**Sensor histidine kinase BtsS (btsS), Escherichia coli**

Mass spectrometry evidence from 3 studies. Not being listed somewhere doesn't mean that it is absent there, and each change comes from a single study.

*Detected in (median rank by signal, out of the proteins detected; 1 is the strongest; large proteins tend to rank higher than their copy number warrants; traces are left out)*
- cultured cells; rank 1600 of 2500 (1 study)

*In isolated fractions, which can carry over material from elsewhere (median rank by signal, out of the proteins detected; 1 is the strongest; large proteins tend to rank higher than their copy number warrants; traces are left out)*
- cultured cells, membrane vesicles, gradient fraction 4; rank 470 of 2000 (1 study)
- cultured cells, membrane vesicles, gradient fraction 5; rank 510 of 2000 (1 study)
- cultured cells, membrane vesicles, gradient fraction 6; rank 580 of 2000 (1 study)

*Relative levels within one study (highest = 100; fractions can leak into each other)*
- fractions of cultured cells: membrane vesicles, gradient fraction 4 100, membrane vesicles, gradient fraction 5 85, membrane vesicles, gradient fraction 3 76, membrane vesicles, gradient fraction 6 68, down to membrane vesicles 32

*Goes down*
- corramycin (0.125x MIC) vs DMSO [Escherichia coli ATCC 25922 cells grown in LB to early stationary phase]: 2x (n=4)